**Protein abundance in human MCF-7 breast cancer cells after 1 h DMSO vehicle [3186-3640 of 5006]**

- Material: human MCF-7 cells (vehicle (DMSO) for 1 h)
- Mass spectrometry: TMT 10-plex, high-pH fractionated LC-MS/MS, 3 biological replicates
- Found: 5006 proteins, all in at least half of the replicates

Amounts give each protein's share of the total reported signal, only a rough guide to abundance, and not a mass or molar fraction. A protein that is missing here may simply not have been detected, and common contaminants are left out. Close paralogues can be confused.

- Epsin-2 (EPN2); 34 ppm
- DNA polymerase subunit gamma-1 (POLG); 34 ppm
- Unconventional prefoldin RPB5 interactor 1 (URI1); 34 ppm
- Lipolysis-stimulated lipoprotein receptor (LSR); 34 ppm
- Torsin-1B (TOR1B); 34 ppm
- N-acetylgalactosaminyltransferase 7 (GALNT7); 34 ppm
- Serine/threonine-protein kinase ULK3 (ULK3); 34 ppm
- Mucin-1 (MUC1); 34 ppm
- Craniofacial development protein 1 (CFDP1); 34 ppm
- Cytochrome c oxidase subunit 7C, mitochondrial (COX7C); 34 ppm
- Rabenosyn-5 (RBSN); 34 ppm
- ADP-ribosylation factor-binding protein GGA1 (GGA1); 34 ppm
- (3R)-3-hydroxyacyl-CoA dehydrogenase (HSD17B8); 34 ppm
- Dysbindin (DTNBP1); 34 ppm
- Abasic site processing protein HMCES (HMCES); 34 ppm
- E3 ubiquitin-protein ligase TRIM37 (TRIM37); 34 ppm
- Phosphoribosyl pyrophosphate synthase-associated protein 1 (PRPSAP1); 34 ppm
- DBIRD complex subunit ZNF326 (ZNF326); 34 ppm
- Chaperone Ric-8A (RIC8A); 34 ppm
- Integrator complex subunit 5 (INTS5); 34 ppm
- UPF0598 protein C8orf82 (C8orf82); 34 ppm
- Metaxin-1 (MTX1); 34 ppm
- Serine/threonine-protein kinase RIO1 (RIOK1); 34 ppm
- Protein GOLM2 (GOLM2); 34 ppm
- Protein FAM91A1 (FAM91A1); 34 ppm
- Mitotic-spindle organizing protein 2B (MZT2B); 34 ppm
- Signal peptidase complex catalytic subunit SEC11A (SEC11A); 34 ppm
- Long-chain fatty acid transport protein 4 (SLC27A4); 34 ppm
- Sorting nexin-9 (SNX9); 34 ppm
- Guanine nucleotide-binding protein G(I)/G(S)/G(O) subunit gamma-10 (GNG10); 34 ppm
- Nuclear cap-binding protein subunit 3 (NCBP3); 34 ppm
- NADH dehydrogenase [ubiquinone] 1 beta subcomplex subunit 5, mitochondrial (NDUFB5); 34 ppm
- NADH dehydrogenase [ubiquinone] 1 alpha subcomplex subunit 6 (NDUFA6); 34 ppm
- Protein GPR107 (GPR107); 34 ppm
- General transcription factor 3C polypeptide 2 (GTF3C2); 34 ppm
- Deubiquitinating protein VCPIP1 (VCPIP1); 34 ppm
- NAD-dependent protein deacetylase sirtuin-1 (SIRT1); 34 ppm
- Cytoplasmic 60S subunit biogenesis factor ZNF622 (ZNF622); 34 ppm
- RNA polymerase II subunit A C-terminal domain phosphatase SSU72 (SSU72); 34 ppm
- Tryptophan--tRNA ligase, mitochondrial (WARS2); 34 ppm
- ATP synthase F(1) complex subunit epsilon, mitochondrial (ATP5F1E); 34 ppm
- Pre-mRNA-splicing factor ATP-dependent RNA helicase DHX16 (DHX16); 34 ppm
- Ubiquitin-like protein 7 (UBL7); 34 ppm
- Mediator of RNA polymerase II transcription subunit 16 (MED16); 34 ppm
- Peptide deformylase, mitochondrial (PDF); 34 ppm
- Pre-B-cell leukemia transcription factor 1 (PBX1); 34 ppm
- SHC-transforming protein 1 (SHC1); 34 ppm
- Syntaxin-17 (STX17); 33 ppm
- Kelch domain-containing protein 4 (KLHDC4); 33 ppm
- 2-aminoethanethiol dioxygenase (ADO); 33 ppm
- Mothers against decapentaplegic homolog 3 (SMAD3); 33 ppm
- Formin-binding protein 1 (FNBP1); 33 ppm
- Nuclear factor NF-kappa-B p100 subunit (NFKB2); 33 ppm
- Transmembrane 9 superfamily member 3 (TM9SF3); 33 ppm
- Arrestin domain-containing protein 1 (ARRDC1); 33 ppm
- Glucocorticoid-induced transcript 1 protein (GLCCI1); 33 ppm
- Ribose-phosphate pyrophosphokinase 1 (PRPS1); 33 ppm
- Phospholipase DDHD1 (DDHD1); 33 ppm
- 5'-3' exonuclease PLD3 (PLD3); 33 ppm
- Glutamine-dependent NAD(+) synthetase (NADSYN1); 33 ppm
- Nibrin (NBN); 33 ppm
- Pre-mRNA-splicing factor CWC22 homolog (CWC22); 33 ppm
- Kinesin-like protein KIF2C (KIF2C); 33 ppm
- Vacuolar protein sorting-associated protein 72 homolog (VPS72); 33 ppm
- Large ribosomal subunit protein mL65 (MRPS30); 33 ppm
- Exosome complex component RRP41 (EXOSC4); 33 ppm
- Microtubule-associated protein 1 light chain 3 beta 2 (MAP1LC3B2); 33 ppm
- Apolipoprotein D (APOD); 33 ppm
- WD repeat, SAM and U-box domain-containing protein 1 (WDSUB1); 33 ppm
- NADH-cytochrome b5 reductase 3 (CYB5R3); 33 ppm
- Piezo-type mechanosensitive ion channel component 1 (PIEZO1); 33 ppm
- Ganglioside-induced differentiation-associated protein 1 (GDAP1); 33 ppm
- Holocytochrome c-type synthase (HCCS); 33 ppm
- Biogenesis of lysosome-related organelles complex 1 subunit 2 (BLOC1S2); 33 ppm
- Dual specificity tyrosine-phosphorylation-regulated kinase 1A (DYRK1A); 33 ppm
- Deoxyribose-phosphate aldolase (DERA); 33 ppm
- Adipogenesis regulatory factor (ADIRF); 33 ppm
- Lipoamide acyltransferase component of branched-chain alpha-keto acid dehydrogenase complex, mitochondrial (DBT); 33 ppm
- Cilia- and flagella-associated protein 20 (CFAP20); 33 ppm
- TOX high mobility group box family member 4 (TOX4); 33 ppm
- Ribonucleoside-diphosphate reductase subunit M2 B (RRM2B); 33 ppm
- Vacuolar protein sorting-associated protein 52 homolog (VPS52); 33 ppm
- Sideroflexin-2 (SFXN2); 33 ppm
- Signal peptidase complex subunit 2 (SPCS2); 33 ppm
- Autophagy-related protein 16-1 (ATG16L1); 33 ppm
- Superkiller complex protein 2 (SKIC2); 33 ppm
- Methyl-CpG-binding domain protein 3 (MBD3); 33 ppm
- Tetratricopeptide repeat protein 4 (TTC4); 33 ppm
- Protein DPCD (DPCD); 33 ppm
- Metastasis-associated protein MTA3 (MTA3); 33 ppm
- Phosphatidylinositol 3,4,5-trisphosphate-dependent Rac exchanger 1 protein (PREX1); 33 ppm
- Xaa-Pro aminopeptidase 3 (XPNPEP3); 32 ppm
- Trafficking protein particle complex subunit 9 (TRAPPC9); 32 ppm
- Retinoblastoma-associated protein (RB1); 32 ppm
- Very-long-chain (3R)-3-hydroxyacyl-CoA dehydratase 3 (HACD3); 32 ppm
- Pericentrin (PCNT); 32 ppm
- LIM and cysteine-rich domains protein 1 (LMCD1); 32 ppm
- Adaptin ear-binding coat-associated protein 1 (NECAP1); 32 ppm
- Serine/threonine-protein phosphatase 4 regulatory subunit 3B (PPP4R3B); 32 ppm
- Very-long-chain 3-oxoacyl-CoA reductase (HSD17B12); 32 ppm
- Mitochondrial intermembrane space import and assembly protein 40 (CHCHD4); 32 ppm
- CD151 antigen (CD151); 32 ppm
- Transmembrane protein 43 (TMEM43); 32 ppm
- TBC1 domain family member 5 (TBC1D5); 32 ppm
- TGF-beta-activated kinase 1 and MAP3K7-binding protein 1 (TAB1); 32 ppm
- Testis-specific Y-encoded-like protein 1 (TSPYL1); 32 ppm
- Large ribosomal subunit protein uL4m (MRPL4); 32 ppm
- Brefeldin A-inhibited guanine nucleotide-exchange protein 3 (ARFGEF3); 32 ppm
- A-kinase anchor protein 11 (AKAP11); 32 ppm
- Spermatogenesis-defective protein 39 homolog (VIPAS39); 32 ppm
- Phosphatidylinositol 4-kinase alpha (PI4KA); 32 ppm
- Plexin-D1 (PLXND1); 32 ppm
- Replication factor C subunit 5 (RFC5); 32 ppm
- Protein ENL (MLLT1); 32 ppm
- NADH dehydrogenase [ubiquinone] iron-sulfur protein 5 (NDUFS5); 32 ppm
- Rho-related GTP-binding protein RhoG (RHOG); 32 ppm
- Vacuolar protein sorting-associated protein 18 homolog (VPS18); 32 ppm
- Multidrug resistance-associated protein 1 (ABCC1); 32 ppm
- Protein farnesyltransferase/geranylgeranyltransferase type-1 subunit alpha (FNTA); 32 ppm
- SEC14-like protein 1 (SEC14L1); 32 ppm
- DnaJ homolog subfamily C member 17 (DNAJC17); 32 ppm
- Polyamine-modulated factor 1 (PMF1); 32 ppm
- Leucine-rich repeat and calponin homology domain-containing protein 1 (LRCH1); 32 ppm
- Diphthine--ammonia ligase (DPH6); 32 ppm
- Retinol dehydrogenase 14 (RDH14); 32 ppm
- Mediator of RNA polymerase II transcription subunit 12 (MED12); 32 ppm
- Ubiquitin-like protein 5 (UBL5); 31 ppm
- SH3 domain-binding protein 1 (SH3BP1); 31 ppm
- DNA methyltransferase 1-associated protein 1 (DMAP1); 31 ppm
- N-terminal EF-hand calcium-binding protein 1 (NECAB1); 31 ppm
- Multiple myeloma tumor-associated protein 2 (MMTAG2); 31 ppm
- Translocation protein SEC63 homolog (SEC63); 31 ppm
- Leucine--tRNA ligase, mitochondrial (LARS2); 31 ppm
- CCR4-NOT transcription complex subunit 8 (CNOT8); 31 ppm
- Glycolipid transfer protein (GLTP); 31 ppm
- Kinesin-like protein KIFC1 (KIFC1); 31 ppm
- Thioredoxin-like protein 4B (TXNL4B); 31 ppm
- E3 ubiquitin-protein ligase TRIP12 (TRIP12); 31 ppm
- Guanine nucleotide-exchange factor SEC12 (PREB); 31 ppm
- Chromosome alignment-maintaining phosphoprotein 1 (CHAMP1); 31 ppm
- Echinoderm microtubule-associated protein-like 1 (EML1); 31 ppm
- RNA-binding protein FXR2 (FXR2); 31 ppm
- tRNA N6-adenosine threonylcarbamoyltransferase (OSGEP); 31 ppm
- NAD kinase 2, mitochondrial (NADK2); 31 ppm
- Isoaspartyl peptidase/L-asparaginase (ASRGL1); 31 ppm
- RAD50-interacting protein 1 (RINT1); 31 ppm
- Sodium- and chloride-dependent neutral and basic amino acid transporter B(0+) (SLC6A14); 31 ppm
- Zinc finger CCCH domain-containing protein 7B (ZC3H7B); 31 ppm
- Lysosomal acid phosphatase (ACP2); 31 ppm
- Arfaptin-2 (ARFIP2); 31 ppm
- Retinoic acid-induced protein 3 (GPRC5A); 31 ppm
- Ferrochelatase, mitochondrial (FECH); 31 ppm
- Serum response factor-binding protein 1 (SRFBP1); 31 ppm
- Calpain-7 (CAPN7); 31 ppm
- T-box transcription factor TBX2 (TBX2); 31 ppm
- Glycogen synthase kinase-3 alpha (GSK3A); 31 ppm
- Trafficking protein particle complex subunit 4 (TRAPPC4); 31 ppm
- Anaphase-promoting complex subunit 5 (ANAPC5); 31 ppm
- Ras-related protein Rab-4A (RAB4A); 31 ppm
- COMM domain-containing protein 7 (COMMD7); 31 ppm
- MICOS complex subunit MIC26 (APOO); 31 ppm
- Carboxyl-terminal PDZ ligand of neuronal nitric oxide synthase protein (NOS1AP); 31 ppm
- Bromodomain adjacent to zinc finger domain protein 1A (BAZ1A); 31 ppm
- Palmitoyl-protein thioesterase ABHD10, mitochondrial (ABHD10); 31 ppm
- Probable ATP-dependent RNA helicase DDX10 (DDX10); 31 ppm
- F-box/WD repeat-containing protein 11 (FBXW11); 31 ppm
- Ephrin type-A receptor 2 (EPHA2); 31 ppm
- DDB1- and CUL4-associated factor 1 (DCAF1); 31 ppm
- SRSF protein kinase 1 (SRPK1); 31 ppm
- Chromodomain-helicase-DNA-binding protein 1-like (CHD1L); 31 ppm
- Guanine nucleotide-binding protein G(I)/G(S)/G(O) subunit gamma-5 (GNG5); 31 ppm
- Nuclear factor NF-kappa-B p105 subunit (NFKB1); 31 ppm
- Target of Myb1 membrane trafficking protein (TOM1); 31 ppm
- DENN domain-containing protein 4C (DENND4C); 31 ppm
- Replication factor C subunit 1 (RFC1); 31 ppm
- Torsin-1A (TOR1A); 31 ppm
- Selenocysteine-specific elongation factor (EEFSEC); 31 ppm
- Leucine-rich repeat-containing protein 57 (LRRC57); 30 ppm
- Transmembrane 9 superfamily member 2 (TM9SF2); 30 ppm
- Dynein axonemal assembly factor 10 (DNAAF10); 30 ppm
- Oxysterol-binding protein-related protein 8 (OSBPL8); 30 ppm
- Integrin beta-5 (ITGB5); 30 ppm
- Stromal membrane-associated protein 1 (SMAP1); 30 ppm
- Electrogenic aspartate/glutamate antiporter SLC25A12, mitochondrial (SLC25A12); 30 ppm
- Propionyl-CoA carboxylase beta chain, mitochondrial (PCCB); 30 ppm
- Rhophilin-2 (RHPN2); 30 ppm
- Mitochondrial import inner membrane translocase subunit Tim29 (TIMM29); 30 ppm
- BLOC-1-related complex subunit 8 (BORCS8); 30 ppm
- Intraflagellar transport protein 25 homolog (IFT25); 30 ppm
- Bcl-2-like protein 13 (BCL2L13); 30 ppm
- Serine/threonine-protein phosphatase 2B catalytic subunit beta isoform (PPP3CB); 30 ppm
- Metallothionein-2 (MT2A); 30 ppm
- 40-kDa huntingtin-associated protein (F8A1); 30 ppm
- Serine/threonine-protein kinase A-Raf (ARAF); 30 ppm
- Intermembrane lipid transfer protein VPS13A (VPS13A); 30 ppm
- Lethal(2) giant larvae protein homolog 1 (LLGL1); 30 ppm
- V-type proton ATPase subunit B, kidney isoform (ATP6V1B1); 30 ppm
- TIMELESS-interacting protein (TIPIN); 30 ppm
- Ras-related protein Rab-5A (RAB5A); 30 ppm
- StAR-related lipid transfer protein 7, mitochondrial (STARD7); 30 ppm
- Rho-related GTP-binding protein RhoC (RHOC); 30 ppm
- TRAF family member-associated NF-kappa-B activator (TANK); 30 ppm
- 7SK snRNA methylphosphate capping enzyme (MEPCE); 30 ppm
- Trafficking protein particle complex subunit 3 (TRAPPC3); 30 ppm
- Biotinidase (BTD); 30 ppm
- RING finger protein 214 (RNF214); 30 ppm
- Rho GTPase-activating protein 35 (ARHGAP35); 30 ppm
- Probable ATP-dependent RNA helicase DHX40 (DHX40); 30 ppm
- Peptidyl-prolyl cis-trans isomerase NIMA-interacting 4 (PIN4); 30 ppm
- Gamma-tubulin complex component 2 (TUBGCP2); 30 ppm
- Biogenesis of lysosome-related organelles complex 1 subunit 3 (BLOC1S3); 30 ppm
- Serine/threonine-protein kinase PAK 1 (PAK1); 30 ppm
- Large ribosomal subunit protein bL20m (MRPL20); 30 ppm
- PRKR-interacting protein 1 (PRKRIP1); 30 ppm
- POTE ankyrin domain family member I (POTEI); 30 ppm
- Ubiquitin-conjugating enzyme E2 T (UBE2T); 30 ppm
- Ubiquitin-conjugating enzyme E2 R2 (UBE2R2); 30 ppm
- TBC1 domain family member 10B (TBC1D10B); 30 ppm
- DNA-directed RNA polymerase III subunit RPC5 (POLR3E); 30 ppm
- Influenza virus NS1A-binding protein (IVNS1ABP); 29 ppm
- Phosphopantothenoylcysteine decarboxylase (PPCDC); 29 ppm
- Leucine-rich repeat protein SHOC-2 (SHOC2); 29 ppm
- Ubiquitin thioesterase otulin (OTULIN); 29 ppm
- Exosome complex exonuclease RRP44 (DIS3); 29 ppm
- Inner centromere protein (INCENP); 29 ppm
- Ribonuclease H2 subunit B (RNASEH2B); 29 ppm
- Beta-mannosidase (MANBA); 29 ppm
- Lys-63-specific deubiquitinase BRCC36 (BRCC3); 29 ppm
- Histone chaperone ASF1A (ASF1A); 29 ppm
- Ras-related protein Rab-7L1 (RAB29); 29 ppm
- Phosphatidylinositol 3,4,5-trisphosphate 3-phosphatase and dual-specificity protein phosphatase PTEN (PTEN); 29 ppm
- Large ribosomal subunit protein mL63 (MRPL57); 29 ppm
- Pyrroline-5-carboxylate reductase 1, mitochondrial (PYCR1); 29 ppm
- ER membrane protein complex subunit 4 (EMC4); 29 ppm
- Inhibitor of growth protein 3 (ING3); 29 ppm
- Nuclear valosin-containing protein-like (NVL); 29 ppm
- Protein Wiz (WIZ); 29 ppm
- Mediator of DNA damage checkpoint protein 1 (MDC1); 29 ppm
- Nucleolar protein 8 (NOL8); 29 ppm
- Protein furry homolog-like (FRYL); 29 ppm
- Transmembrane emp24 domain-containing protein 3 (TMED3); 29 ppm
- Dehydrogenase/reductase SDR family member 1 (DHRS1); 29 ppm
- Ubiquitin-conjugating enzyme E2 S (UBE2S); 29 ppm
- Galactosylgalactosylxylosylprotein 3-beta-glucuronosyltransferase 3 (B3GAT3); 29 ppm
- Dedicator of cytokinesis protein 6 (DOCK6); 29 ppm
- Ubiquitin carboxyl-terminal hydrolase 11 (USP11); 29 ppm
- Haloacid dehalogenase-like hydrolase domain-containing 5 (HDHD5); 29 ppm
- Sterile alpha motif domain-containing protein 1 (SAMD1); 29 ppm
- Eukaryotic translation initiation factor 4E transporter (EIF4ENIF1); 29 ppm
- Complex I intermediate-associated protein 30, mitochondrial (NDUFAF1); 29 ppm
- RNA-binding protein NOB1 (NOB1); 29 ppm
- ETS-related transcription factor Elf-1 (ELF1); 29 ppm
- CAAX prenyl protease 1 homolog (ZMPSTE24); 29 ppm
- Protein phosphatase 1 regulatory subunit 21 (PPP1R21); 29 ppm
- Nuclear inhibitor of protein phosphatase 1 (PPP1R8); 29 ppm
- SLAIN motif-containing protein 2 (SLAIN2); 29 ppm
- Y-box-binding protein 2 (YBX2); 29 ppm
- Anaphase-promoting complex subunit 7 (ANAPC7); 29 ppm
- Sister chromatid cohesion protein PDS5 homolog B (PDS5B); 29 ppm
- Programmed cell death protein 2-like (PDCD2L); 29 ppm
- Protein S100-A16 (S100A16); 28 ppm
- Coiled-coil domain-containing protein 9 (CCDC9); 28 ppm
- Ubiquilin-2 (UBQLN2); 28 ppm
- Formin-binding protein 1-like (FNBP1L); 28 ppm
- Receptor tyrosine-protein kinase erbB-2 (ERBB2); 28 ppm
- Geranylgeranyl pyrophosphate synthase (GGPS1); 28 ppm
- Long-chain fatty acid transport protein 2 (SLC27A2); 28 ppm
- Phospholipid-transporting ATPase IC (ATP8B1); 28 ppm
- Unconventional myosin-IXb (MYO9B); 28 ppm
- Na(+)/H(+) exchange regulatory cofactor NHE-RF2 (NHERF2); 28 ppm
- Nucleolar complex protein 3 homolog (NOC3L); 28 ppm
- Retinol dehydrogenase 13 (RDH13); 28 ppm
- RNA-binding protein 15 (RBM15); 28 ppm
- Amyloid beta precursor protein binding family B member 2 (APBB2); 28 ppm
- Malonyl-CoA decarboxylase, mitochondrial (MLYCD); 28 ppm
- Vesicle transport protein SEC20 (BNIP1); 28 ppm
- Short-chain specific acyl-CoA dehydrogenase, mitochondrial (ACADS); 28 ppm
- MTOR-associated protein MEAK7 (MEAK7); 28 ppm
- Nuclear receptor corepressor 1 (NCOR1); 28 ppm
- ADP-ribose glycohydrolase OARD1 (OARD1); 28 ppm
- Medium-chain acyl-CoA ligase ACSF2, mitochondrial (ACSF2); 28 ppm
- Large ribosomal subunit protein mL48 (MRPL48); 28 ppm
- NADH dehydrogenase [ubiquinone] 1 alpha subcomplex subunit 7 (NDUFA7); 28 ppm
- WD repeat-containing protein 47 (WDR47); 28 ppm
- Sialidase-1 (NEU1); 28 ppm
- Dolichyl-phosphate beta-glucosyltransferase (ALG5); 28 ppm
- Sentrin-specific protease 8 (SENP8); 28 ppm
- Nucleolar complex protein 4 homolog (NOC4L); 28 ppm
- Palmitoyltransferase ZDHHC20 (ZDHHC20); 28 ppm
- Ras-related protein R-Ras (RRAS); 28 ppm
- Mitochondrial import inner membrane translocase subunit TIM14 (DNAJC19); 28 ppm
- Signal peptide peptidase-like 2A (SPPL2A); 28 ppm
- Histamine N-methyltransferase (HNMT); 28 ppm
- Stromal membrane-associated protein 2 (SMAP2); 28 ppm
- Ran-binding protein 10 (RANBP10); 28 ppm
- F-actin-uncapping protein LRRC16A (CARMIL1); 28 ppm
- Tight junction protein ZO-3 (TJP3); 28 ppm
- Large ribosomal subunit protein mL54 (MRPL54); 28 ppm
- Beta-2-microglobulin (B2M); 28 ppm
- Phosphatidylinositol-3-phosphate phosphatase MTMR1 (MTMR1); 28 ppm
- Epsin-3 (EPN3); 28 ppm
- Protein phosphatase 1 regulatory subunit 12C (PPP1R12C); 28 ppm
- CXXC-type zinc finger protein 5 (CXXC5); 28 ppm
- Leydig cell tumor 10 kDa protein homolog (C19orf53); 27 ppm
- AP-5 complex subunit zeta-1 (AP5Z1); 27 ppm
- Mitogen-activated protein kinase kinase kinase 7 (MAP3K7); 27 ppm
- Retinoic acid-induced protein 1 (RAI1); 27 ppm
- ADP-ribosylation factor GTPase-activating protein 3 (ARFGAP3); 27 ppm
- EKC/KEOPS complex subunit TP53RK (TP53RK); 27 ppm
- Probable U3 small nucleolar RNA-associated protein 11 (UTP11); 27 ppm
- Protein TMED8 (TMED8); 27 ppm
- Interferon-induced transmembrane protein 3 (IFITM3); 27 ppm
- Glutathione S-transferase LANCL1 (LANCL1); 27 ppm
- Deoxynucleotidyltransferase terminal-interacting protein 1 (DNTTIP1); 27 ppm
- Sulfite oxidase, mitochondrial (SUOX); 27 ppm
- CCR4-NOT transcription complex subunit 10 (CNOT10); 27 ppm
- Zinc finger protein 706 (ZNF706); 27 ppm
- Ras-related protein Rab-24 (RAB24); 27 ppm
- Tuftelin-interacting protein 11 (TFIP11); 27 ppm
- Deaminated glutathione amidase (NIT1); 27 ppm
- Ubiquinone biosynthesis protein COQ9, mitochondrial (COQ9); 27 ppm
- TBC1 domain family member 2B (TBC1D2B); 27 ppm
- General transcription and DNA repair factor IIH helicase subunit XPD (ERCC2); 27 ppm
- AP-2 complex subunit sigma (AP2S1); 27 ppm
- UAP56-interacting factor (FYTTD1); 27 ppm
- Tudor-interacting repair regulator protein (NUDT16L1); 27 ppm
- InaD-like protein (PATJ); 27 ppm
- EH domain-binding protein 1-like protein 1 (EHBP1L1); 27 ppm
- Tuftelin (TUFT1); 27 ppm
- Branched-chain alpha-ketoacid dehydrogenase kinase (BCKDK); 27 ppm
- Large ribosomal subunit protein bL35m (MRPL35); 27 ppm
- EKC/KEOPS complex subunit GON7 (GON7); 27 ppm
- Cytochrome c oxidase assembly protein COX14 (COX14); 27 ppm
- Chitinase domain-containing protein 1 (CHID1); 27 ppm
- Galactocerebrosidase (GALC); 27 ppm
- Large ribosomal subunit protein bL28m (MRPL28); 27 ppm
- Coiled-coil domain-containing protein 90B, mitochondrial (CCDC90B); 27 ppm
- Pre-mRNA cleavage complex 2 protein Pcf11 (PCF11); 27 ppm
- H/ACA ribonucleoprotein complex subunit 3 (NOP10); 27 ppm
- Disintegrin and metalloproteinase domain-containing protein 10 (ADAM10); 27 ppm
- Tripeptidyl-peptidase 1 (TPP1); 27 ppm
- Interferon-induced protein with tetratricopeptide repeats 5 (IFIT5); 27 ppm
- OCIA domain-containing protein 1 (OCIAD1); 27 ppm
- Histone deacetylase complex subunit SAP30 (SAP30); 27 ppm
- Phosphatase and actin regulator 2 (PHACTR2); 27 ppm
- Transmembrane protein 11, mitochondrial (TMEM11); 27 ppm
- Hsp90 co-chaperone Cdc37-like 1 (CDC37L1); 27 ppm
- FAST kinase domain-containing protein 2, mitochondrial (FASTKD2); 27 ppm
- Transport and Golgi organization protein 1 homolog (MIA3); 27 ppm
- Eukaryotic elongation factor 2 kinase (EEF2K); 27 ppm
- tRNA (guanine(27)-N(2))-dimethyltransferase (TRMT1L); 26 ppm
- D-2-hydroxyglutarate dehydrogenase, mitochondrial (D2HGDH); 26 ppm
- Uncharacterized protein C1orf122 (C1orf122); 26 ppm
- Small subunit processome component 20 homolog (UTP20); 26 ppm
- Apoptosis-stimulating of p53 protein 1 (PPP1R13B); 26 ppm
- Beta-1,4-galactosyltransferase 1 (B4GALT1); 26 ppm
- Arginyl-tRNA--protein transferase 1 (ATE1); 26 ppm
- Quinone oxidoreductase-like protein 1 (CRYZL1); 26 ppm
- Leucine-rich repeat-containing protein 20 (LRRC20); 26 ppm
- DnaJ homolog subfamily B member 12 (DNAJB12); 26 ppm
- Protein SSXT (SS18); 26 ppm
- MICOS complex subunit MIC13 (MICOS13); 26 ppm
- Wolframin (WFS1); 26 ppm
- ADP-ribosylation factor-binding protein GGA2 (GGA2); 26 ppm
- Gem-associated protein 6 (GEMIN6); 26 ppm
- Cyclin-dependent kinases regulatory subunit 1 (CKS1B); 26 ppm
- Uridine-cytidine kinase 2 (UCK2); 26 ppm
- GPI-anchor transamidase component PIGS (PIGS); 26 ppm
- Small ribosomal subunit protein mS40 (MRPS18B); 26 ppm
- TNFAIP3-interacting protein 1 (TNIP1); 26 ppm
- B-cell lymphoma/leukemia 10 (BCL10); 26 ppm
- Thiamine-triphosphatase (THTPA); 26 ppm
- Ribonuclease P protein subunit p30 (RPP30); 26 ppm
- Monocarboxylate transporter 2 (SLC16A7); 26 ppm
- Dystrobrevin alpha (DTNA); 26 ppm
- Dual specificity protein kinase TTK (TTK); 26 ppm
- NADH dehydrogenase [ubiquinone] 1 alpha subcomplex subunit 12 (NDUFA12); 26 ppm
- Laminin subunit beta-2 (LAMB2); 26 ppm
- Pre-mRNA-splicing factor 18 (PRPF18); 26 ppm
- Importin-13 (IPO13); 26 ppm
- BRISC and BRCA1-A complex member 1 (BABAM1); 26 ppm
- Brefeldin A-inhibited guanine nucleotide-exchange protein 1 (ARFGEF1); 26 ppm
- Phosphatidylinositol-3,5-bisphosphate 3-phosphatase MTMR14 (MTMR14); 26 ppm
- N-acylneuraminate-9-phosphatase (NANP); 26 ppm
- BRISC and BRCA1-A complex member 2 (BABAM2); 26 ppm
- Transcription initiation factor TFIID subunit 2 (TAF2); 26 ppm
- Mitochondrial import inner membrane translocase subunit Tim8 B (TIMM8B); 26 ppm
- NADH dehydrogenase [ubiquinone] 1 alpha subcomplex subunit 8 (NDUFA8); 26 ppm
- Thioredoxin reductase 2, mitochondrial (TXNRD2); 26 ppm
- Small ribosomal subunit protein uS7m (MRPS7); 26 ppm
- DENN domain-containing protein 2D (DENND2D); 26 ppm
- Dynamin-binding protein (DNMBP); 26 ppm
- DNA replication complex GINS protein SLD5 (GINS4); 26 ppm
- Transcription factor Sp1 (SP1); 26 ppm
- Cap-specific mRNA (nucleoside-2'-O-)-methyltransferase 1 (CMTR1); 26 ppm
- Ciliary rootlet coiled-coil protein 2 (CROCC2); 25 ppm
- Methyltransferase-like 26 (METTL26); 25 ppm
- Ras-related protein Rab-2B (RAB2B); 25 ppm
- Phosphatidylinositol 4-kinase beta (PI4KB); 25 ppm
- Coiled-coil domain-containing protein 43 (CCDC43); 25 ppm
- Exosome complex component RRP40 (EXOSC3); 25 ppm
- Probable RNA-binding protein 23 (RBM23); 25 ppm
- Ribonuclease P protein subunit p38 (RPP38); 25 ppm
- tRNA-dihydrouridine(16/17) synthase [NAD(P)(+)]-like (DUS1L); 25 ppm
- Pre-B-cell leukemia transcription factor-interacting protein 1 (PBXIP1); 25 ppm
- Beta-catenin-like protein 1 (CTNNBL1); 25 ppm
- Nucleoporin NUP42 (NUP42); 25 ppm
- Pyridine nucleotide-disulfide oxidoreductase domain-containing protein 2 (PYROXD2); 25 ppm
- MHC class II regulatory factor RFX1 (RFX1); 25 ppm
- ATP-dependent DNA helicase DDX31 (DDX31); 25 ppm
- Ras-related protein Rap-2b (RAP2B); 25 ppm
- Endoplasmic reticulum transmembrane helix translocase (ATP13A1); 25 ppm
- Sorting nexin-15 (SNX15); 25 ppm
- DNA-directed RNA polymerases I, II, and III subunit RPABC5 (POLR2L); 25 ppm
- Actin-related protein 10 (ACTR10); 25 ppm
- Ubiquilin-4 (UBQLN4); 25 ppm
- Transcription initiation factor IIB (GTF2B); 25 ppm
- Protein Dr1 (DR1); 25 ppm
- Cell division cycle protein 23 homolog (CDC23); 25 ppm
- Ral guanine nucleotide dissociation stimulator-like 2 (RGL2); 25 ppm
- Pseudouridine-5'-phosphatase (PUDP); 25 ppm
- Coiled-coil domain-containing protein 97 (CCDC97); 25 ppm
- V-type proton ATPase 116 kDa subunit a 2 (ATP6V0A2); 25 ppm
- WW domain-binding protein 2 (WBP2); 25 ppm
- Centromere protein H (CENPH); 25 ppm
- Protein ecdysoneless homolog (ECD); 25 ppm
- Transcription termination factor 1 (TTF1); 25 ppm
- Protein Shroom2 (SHROOM2); 25 ppm
- Polycomb protein SUZ12 (SUZ12); 25 ppm
- E3 ubiquitin-protein ligase KCMF1 (KCMF1); 24 ppm
- Succinate dehydrogenase assembly factor 2, mitochondrial (SDHAF2); 24 ppm
- Endoplasmic reticulum-Golgi intermediate compartment protein 2 (ERGIC2); 24 ppm
- Kinesin-like protein KIF20A (KIF20A); 24 ppm
- Kelch repeat and BTB domain-containing protein 4 (KBTBD4); 24 ppm
- Origin recognition complex subunit 4 (ORC4); 24 ppm
- Spindlin-1 (SPIN1); 24 ppm
- BLOC-1-related complex subunit 5 (BORCS5); 24 ppm
- D-beta-hydroxybutyrate dehydrogenase, mitochondrial (BDH1); 24 ppm
- Nucleotide exchange factor SIL1 (SIL1); 24 ppm
- Protein Njmu-R1 (C17orf75); 24 ppm
- Insulin-like growth factor-binding protein 2 (IGFBP2); 24 ppm
- Zinc finger protein 428 (ZNF428); 24 ppm
- DNA-directed RNA polymerase I subunit RPA2 (POLR1B); 24 ppm
- YTH domain-containing family protein 1 (YTHDF1); 24 ppm
- Serine/threonine-protein kinase TAO2 (TAOK2); 24 ppm
- Histone deacetylase 2 (HDAC2); 24 ppm
- Leukocyte receptor cluster member 1 (LENG1); 24 ppm
- Exosome complex component CSL4 (EXOSC1); 24 ppm
- tRNA N(3)-cytidine methyltransferase METTL2B (METTL2B); 24 ppm
- Cell adhesion molecule CEACAM5 (CEACAM5); 24 ppm
- Mediator of RNA polymerase II transcription subunit 1 (MED1); 24 ppm
- Myristoylated alanine-rich C-kinase substrate (MARCKS); 24 ppm
- Microtubule-associated protein tau (MAPT); 24 ppm
- Serine hydrolase BPHL (BPHL); 24 ppm
- Clusterin (CLU); 24 ppm